Title: Arabidopsis thaliana BRO1, Vacuolar-sorting protein BRO1

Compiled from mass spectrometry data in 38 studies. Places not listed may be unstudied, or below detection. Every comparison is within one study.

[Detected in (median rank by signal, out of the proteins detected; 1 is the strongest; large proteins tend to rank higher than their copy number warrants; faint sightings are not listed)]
cell suspension culture	rank 730 of 4800 (1 study)
leaf epidermis	rank 920 of 3700 (1 study)
leaf epidermis (Arabidopsis thaliana with Fusarium graminearum)	rank 1200 of 3600 (1 study)
dry seed	rank 1100 of 2800 (1 study)
whole plant	rank 1700 of 4600 (5 studies, 1500 to 2400)
leaf	rank 1600 of 3500 (4 studies, 1400 to 2500)
root	rank 2100 of 5700 (6 studies, 1600 to 2600)
seed	rank 2500 of 7800 (1 study)
cultured cells	rank 1700 of 3500 (3 studies, 720 to 2100)
seedling	rank 2100 of 5000 (12 studies, middle half 1100 to 2500)
shoot	rank 2900 of 6000 (3 studies, 2800 to 3300)
mature pollen	rank 2400 of 3700 (1 study)

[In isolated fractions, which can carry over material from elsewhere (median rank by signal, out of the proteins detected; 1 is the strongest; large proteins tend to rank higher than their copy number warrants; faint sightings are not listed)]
chloroplasts	rank 900 of 3700 (1 study)
cell suspension culture, soluble fraction	rank 1200 of 6000 (1 study)
seed, polysomes	rank 1300 of 5300 (1 study)

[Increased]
Cvi-0 vs Col-0, imbibed seeds, polysomal fraction — seeds of Arabidopsis thaliana accession Cvi-0 vs seeds of Arabidopsis thaliana accession Col-0 — 1.8-fold (n=3)
lincomycin vs untreated, in Col-0 — 6-day-old Arabidopsis thaliana Col-0 seedlings — 2.5-fold (n=3)
var1-1 mutant vs wild type, under cold stress at 12 °C — whole Arabidopsis thaliana plants — 2.2-fold (n=3)

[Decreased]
imbibed (48 h) vs freshly harvested seeds, polysomal fraction — seeds of Arabidopsis thaliana accession Col-0 — 3.3-fold (n=3)
carbon starvation vs control with carbon — Arabidopsis thaliana Col-0 plants — 1.9-fold (n=4)
nitrogen starvation vs control with nitrogen — Arabidopsis thaliana Col-0 plants — 1.6-fold (n=4)
nitrogen starvation vs control with nitrogen, in atg5 knockout — Arabidopsis thaliana plants — 1.5-fold (n=4)
carbon starvation vs control with carbon, in atg8 nine-gene mutant — Arabidopsis thaliana plants — 1.6-fold (n=4)
nitrogen starvation vs control with nitrogen, in atg8 nine-gene mutant — Arabidopsis thaliana plants — 1.5-fold (n=4)